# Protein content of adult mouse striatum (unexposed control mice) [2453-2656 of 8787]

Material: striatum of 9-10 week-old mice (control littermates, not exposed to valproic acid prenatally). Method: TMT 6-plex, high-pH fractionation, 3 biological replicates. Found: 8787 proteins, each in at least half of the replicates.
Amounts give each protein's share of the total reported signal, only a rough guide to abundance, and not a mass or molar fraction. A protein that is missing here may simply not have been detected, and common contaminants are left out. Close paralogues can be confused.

rank	gene	name	abundance (ppm)
2453	Prp4k	Serine/threonine-protein kinase PRP4 homolog	100
2454	Pin1	Peptidyl-prolyl cis-trans isomerase NIMA-interacting 1	100
2455	Szt2	KICSTOR complex protein SZT2	100
2456	Hmgcs1	Hydroxymethylglutaryl-CoA synthase, cytoplasmic	100
2457	Adam11	Disintegrin and metalloproteinase domain-containing protein 11	100
2458	Nlgn3	Neuroligin-3	100
2459	Src	Proto-oncogene tyrosine-protein kinase Src	100
2460	Coq6	Ubiquinone biosynthesis monooxygenase COQ6, mitochondrial	100
2461	Nedd8	Ubiquitin-like protein NEDD8	100
2462	Map4k4	Mitogen-activated protein kinase kinase kinase kinase 4	100
2463	Tbk1	Serine/threonine-protein kinase TBK1	100
2464	Gigyf2	GRB10-interacting GYF protein 2	100
2465	Pmpcb	Mitochondrial-processing peptidase subunit beta	100
2466	Rpl36	Large ribosomal subunit protein eL36	100
2467	Gmfb	Glia maturation factor beta	100
2468	Prrc2b	Protein PRRC2B	100
2469	Dhx36	ATP-dependent DNA/RNA helicase DHX36	100
2470	Ccny	Cyclin-Y	100
2471	Tbcb	Tubulin-folding cofactor B	100
2472	Dhrs4	Dehydrogenase/reductase SDR family member 4	100
2473	Pcsk1n	ProSAAS	100
2474	Hnmt	Histamine N-methyltransferase	100
2475	Enpep	Glutamyl aminopeptidase	100
2476	Pdk1	[Pyruvate dehydrogenase (acetyl-transferring)] kinase isozyme 1, mitochondrial	100
2477	Cavin1	Caveolae-associated protein 1	100
2478	Timm50	Mitochondrial import inner membrane translocase subunit TIM50	100
2479	Btf3	Transcription factor BTF3	100
2480	Snx12	Sorting nexin-12	100
2481	Pdcd5	Programmed cell death protein 5	100
2482	Nudt3	Diphosphoinositol polyphosphate phosphohydrolase 1	100
2483	Sarnp	SAP domain-containing ribonucleoprotein	100
2484	Ccsap	Centriole, cilia and spindle-associated protein	100
2485	Ctnnbl1	Beta-catenin-like protein 1	100
2486	Psmb4	Proteasome subunit beta type-4	100
2487	Dido1	Death-inducer obliterator 1	100
2488	Mark4	MAP/microtubule affinity-regulating kinase 4	100
2489	Letmd1	LETM1 domain-containing protein 1	100
2490	Ubr5	E3 ubiquitin-protein ligase UBR5	100
2491	Clip3	CAP-Gly domain-containing linker protein 3	100
2492	Syt6	Synaptotagmin-6	100
2493	Mrpl12	Large ribosomal subunit protein bL12m	100
2494	Cnr1	Cannabinoid receptor 1	100
2495	Rictor	Rapamycin-insensitive companion of mTOR	100
2496	Adam10	Disintegrin and metalloproteinase domain-containing protein 10	100
2497	Armc6	Armadillo repeat-containing protein 6	100
2498	Pdlim5	PDZ and LIM domain protein 5	100
2499	Acadsb	Short/branched chain specific acyl-CoA dehydrogenase, mitochondrial	100
2500	Arhgef10	Rho guanine nucleotide exchange factor 10	100
2501	Tagln	Transgelin	100
2502	Mtmr6	Phosphatidylinositol-3,5-bisphosphate 3-phosphatase MTMR6	100
2503	Ccdc91	Coiled-coil domain-containing protein 91	100
2504	Coa7	Cytochrome c oxidase assembly factor 7	100
2505	Chrm4	Muscarinic acetylcholine receptor M4	100
2506	Dag1	Dystroglycan 1	100
2507	Sec63	Translocation protein SEC63 homolog	100
2508	Hbb-b2	Hemoglobin subunit beta-2	100
2509	Jph1	Junctophilin-1	100
2510	Abcd2	ATP-binding cassette sub-family D member 2	100
2511	Cpsf6	Cleavage and polyadenylation specificity factor subunit 6	100
2512	Rragb	Ras-related GTP-binding protein B	100
2513	Hspbp1	Hsp70-binding protein 1	100
2514	Adcy3	Adenylate cyclase type 3	100
2515	Dnajb1	DnaJ homolog subfamily B member 1	100
2516	Arf6	ADP-ribosylation factor 6	99
2517	Ube4a	Ubiquitin conjugation factor E4 A	99
2518	Ncoa5	Nuclear receptor coactivator 5	99
2519	Rab21	Ras-related protein Rab-21	99
2520	Iscu	Iron-sulfur cluster assembly enzyme ISCU	99
2521	Ipo4	Importin-4	99
2522	Nova1	RNA-binding protein Nova-1	99
2523	Dkc1	H/ACA ribonucleoprotein complex subunit DKC1	99
2524	Stx7	Syntaxin-7	99
2525	Sap18	Histone deacetylase complex subunit SAP18	99
2526	Fcsk	L-fucose kinase	99
2527	Atp2c1	Calcium-transporting ATPase type 2C member 1	99
2528	Nudt10	Diphosphoinositol polyphosphate phosphohydrolase 3-alpha	99
2529	Usp46	Ubiquitin carboxyl-terminal hydrolase 46	99
2530	Unc45a	Protein unc-45 homolog A	99
2531	Ascc3	Activating signal cointegrator 1 complex subunit 3	99
2532	Tmcc2	Transmembrane and coiled-coil domains protein 2	99
2533	Ephb6	Ephrin type-B receptor 6	99
2534	Prxl2b	Prostamide/prostaglandin F synthase	99
2535	Nif3l1	NIF3-like protein 1	99
2536	Grm4	Metabotropic glutamate receptor 4	99
2537	Psme1	Proteasome activator complex subunit 1	99
2538	Tubgcp3	Gamma-tubulin complex component 3	98
2539	Sri	Sorcin	98
2540	Nucks1	Nuclear ubiquitous casein and cyclin-dependent kinase substrate 1	98
2541	Il1rapl1	Interleukin-1 receptor accessory protein-like 1	98
2542	Slc1a4	Neutral amino acid transporter A	98
2543	Hint3	Adenosine 5'-monophosphoramidase HINT3	98
2544	Ndrg1	Protein NDRG1	98
2545	Tsnax	Translin-associated protein X	98
2546	Nt5e	5'-nucleotidase	98
2547	Cox7c	Cytochrome c oxidase subunit 7C, mitochondrial	98
2548	Scrib	Protein scribble homolog	98
2549	Taok2	Serine/threonine-protein kinase TAO2	98
2550	Sfxn1	Sideroflexin-1	98
2551	Cacnb1	Voltage-dependent L-type calcium channel subunit beta-1	98
2552	Micos13	MICOS complex subunit MIC13	98
2553	Gabrb1	Gamma-aminobutyric acid receptor subunit beta-1	98
2554	Nub1	NEDD8 ultimate buster 1	98
2555	Ncbp1	Nuclear cap-binding protein subunit 1	98
2556	Selenbp1	Methanethiol oxidase	98
2557	Ado	2-aminoethanethiol dioxygenase	98
2558	Bcat1	Branched-chain-amino-acid aminotransferase, cytosolic	98
2559	Sos2	Son of sevenless homolog 2	98
2560	Mtmr9	Myotubularin-related protein 9	98
2561	Fahd2a	Oxaloacetate tautomerase Fahd2a, mitochondrial	98
2562	Map2k6	Dual specificity mitogen-activated protein kinase kinase 6	98
2563	Dop1b	Protein DOP1B	97
2564	Tbck	TBC domain-containing protein kinase-like protein	97
2565	Ppm1f	Protein phosphatase 1F	97
2566	Epdr1	Mammalian ependymin-related protein 1	97
2567	Ptn	Pleiotrophin	97
2568	Sympk	Symplekin	97
2569	Grpel1	GrpE protein homolog 1, mitochondrial	97
2570	Apex1	DNA repair nuclease/redox regulator APEX1	97
2571	Armt1	Damage-control phosphatase ARMT1	97
2572	Flrt3	Leucine-rich repeat transmembrane protein FLRT3	97
2573	Rps5	Small ribosomal subunit protein uS7	97
2574	Usp11	Ubiquitin carboxyl-terminal hydrolase 11	97
2575	Ampd3	AMP deaminase 3	97
2576	Exoc6	Exocyst complex component 6	97
2577	S100a13	Protein S100-A13	97
2578	Inppl1	Phosphatidylinositol 3,4,5-trisphosphate 5-phosphatase 2	97
2579	Adcy2	Adenylate cyclase type 2	97
2580	Map3k4	Mitogen-activated protein kinase kinase kinase 4	97
2581	Tiprl	TIP41-like protein	97
2582	Sh2b1	SH2B adapter protein 1	96
2583	Rps6ka4	Ribosomal protein S6 kinase alpha-4	96
2584	Agap3	Arf-GAP with GTPase, ANK repeat and PH domain-containing protein 3	96
2585	Rplp2	Large ribosomal subunit protein P2	96
2586	Ehd4	EH domain-containing protein 4	96
2587	Ythdf3	YTH domain-containing family protein 3	96
2588	Get3	ATPase GET3	96
2589	Vldlr	Very low-density lipoprotein receptor	96
2590	Sdr39u1	Epimerase family protein SDR39U1	96
2591	Eipr1	EARP and GARP complex-interacting protein 1	96
2592	Apba1	Amyloid-beta A4 precursor protein-binding family A member 1	96
2593	Rps12	Small ribosomal subunit protein eS12	96
2594	Rps17	Small ribosomal subunit protein eS17	96
2595	Metap2	Methionine aminopeptidase 2	96
2596	Lman1	Protein ERGIC-53	96
2597	Ppm1e	Protein phosphatase 1E	96
2598	Sel1l	Protein sel-1 homolog 1	96
2599	Elp2	Elongator complex protein 2	95
2600	Mrps31	Small ribosomal subunit protein mS31	95
2601	Ndufb11	NADH dehydrogenase [ubiquinone] 1 beta subcomplex subunit 11, mitochondrial	95
2602	Ddx21	Nucleolar RNA helicase 2	95
2603	Kifbp	KIF-binding protein	95
2604	Adgrl2	Adhesion G protein-coupled receptor L2	95
2605	Tsfm	Elongation factor Ts, mitochondrial	95
2606	Cnst	Consortin	95
2607	Trappc3	Trafficking protein particle complex subunit 3	95
2608	Pdcd6	Programmed cell death protein 6	95
2609	Rps6ka3	Ribosomal protein S6 kinase alpha-3	95
2610	Skic2	Superkiller complex protein 2	95
2611	Sart1	U4/U6.U5 tri-snRNP-associated protein 1	95
2612	Hdhd2	Haloacid dehalogenase-like hydrolase domain-containing protein 2	95
2613	Rab5c	Ras-related protein Rab-5C	95
2614	Echdc1	Ethylmalonyl-CoA decarboxylase	95
2615	Adcy1	Adenylate cyclase type 1	95
2616	Acp1	Low molecular weight phosphotyrosine protein phosphatase	95
2617	Slc44a2	Choline transporter-like protein 2	95
2618	Mtpn	Myotrophin	95
2619	Ddhd2	Triacylglycerol hydrolase DDHD2	95
2620	Ccdc47	PAT complex subunit CCDC47	95
2621	Spata2l	Spermatogenesis-associated protein 2-like protein	95
2622	Snx25	Sorting nexin-25	94
2623	Hibadh	3-hydroxyisobutyrate dehydrogenase, mitochondrial	94
2624	Abhd6	Monoacylglycerol lipase ABHD6	94
2625	Syt17	Synaptotagmin-17	94
2626	Arap2	Arf-GAP with Rho-GAP domain, ANK repeat and PH domain-containing protein 2	94
2627	Hdac2	Histone deacetylase 2	94
2628	Sorcs1	VPS10 domain-containing receptor SorCS1	94
2629	Frmpd4	FERM and PDZ domain-containing protein 4	94
2630	Celf4	CUGBP Elav-like family member 4	94
2631	Rida	2-iminobutanoate/2-iminopropanoate deaminase	94
2632	Kazn	Kazrin	94
2633	Dars2	Aspartate--tRNA ligase, mitochondrial	94
2634	Tacc2	Transforming acidic coiled-coil-containing protein 2	94
2635	Nid2	Nidogen-2	94
2636	Tcea1	Transcription elongation factor A protein 1	94
2637	Frrs1l	DOMON domain-containing protein FRRS1L	94
2638	Hint1	Adenosine 5'-monophosphoramidase HINT1	94
2639	Lnpk	Endoplasmic reticulum junction formation protein lunapark	94
2640	Slc2a13	Proton myo-inositol cotransporter	94
2641	Rpl11	Large ribosomal subunit protein uL5	94
2642	Nup188	Nucleoporin NUP188	94
2643	Sntb1	Beta-1-syntrophin	94
2644	Dek	Protein DEK	94
2645	Rpl36a	Large ribosomal subunit protein eL42	93
2646	Hsdl2	Hydroxysteroid dehydrogenase-like protein 2	93
2647	Cntfr	Ciliary neurotrophic factor receptor subunit alpha	93
2648	Dnajb14	DnaJ homolog subfamily B member 14	93
2649	Tiam2	Rho guanine nucleotide exchange factor TIAM2	93
2650	Uba5	Ubiquitin-like modifier-activating enzyme 5	93
2651	Cacnb3	Voltage-dependent L-type calcium channel subunit beta-3	93
2652	Mblac2	Acyl-coenzyme A thioesterase MBLAC2	93
2653	Csnk1g1	Casein kinase I isoform gamma-1	93
2654	Csnk1a1	Casein kinase I isoform alpha	93
2655	Zer1	Protein zer-1 homolog	93
2656	Atp5f1d	ATP synthase F(1) complex subunit delta, mitochondrial	93